**Sus scrofa DNAJB6, DnaJ heat shock protein family (Hsp40) member B6**

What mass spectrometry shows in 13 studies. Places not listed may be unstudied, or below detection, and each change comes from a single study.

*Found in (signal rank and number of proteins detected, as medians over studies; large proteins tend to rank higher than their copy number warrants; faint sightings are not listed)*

endometrium | rank 1300 of 5100 (1 study)
sperm | rank 760 of 1700 (1 study)
sperm | rank 1000 of 1800 (1 study)
lung | rank 2000 of 6100 (1 study)
ileum | rank 1600 of 3300 (1 study)
caudate nucleus | rank 2100 of 5100 (1 study)
skeletal muscle | rank 1600 of 3000 (1 study)
pancreatic ductal organoids | rank 2700 of 8300 (1 study)
anterior pituitary cells | rank 2400 of 6400 (1 study)
stomach pylorus | rank 1800 of 3000 (1 study)
longissimus dorsi muscle | rank 2400 of 5100 (1 study)
granulosa cells | rank 2100 of 3100 (1 study)
cerebral cortex | rank 2600 of 4600 (1 study)
jejunum | rank 2300 of 3500 (1 study)
duodenum | rank 2300 of 3500 (1 study)
pancreas | rank 3900 of 6900 (1 study)
pituitary gland | rank 4500 of 6400 (1 study)

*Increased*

longissimus dorsi muscle of large-body Lijiang pigs | 6 months vs 0 months old, large-body Lijiang pigs | 1.6-fold (n=3)
longissimus dorsi muscle of small-body Lijiang pigs | 6 months vs 0 months old, small-body Lijiang pigs | 1.6-fold (n=3)